== M0VYC1 Probable 6-phosphogluconolactonase in Hordeum vulgare ==

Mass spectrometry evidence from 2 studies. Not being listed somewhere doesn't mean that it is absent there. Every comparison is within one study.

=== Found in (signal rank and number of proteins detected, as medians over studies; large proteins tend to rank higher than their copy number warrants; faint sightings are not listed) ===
- root tip  rank 800 of 3900 (1 study)
- root  rank 1100 of 1900 (1 study)
- shoot  rank 1000 of 1800 (1 study)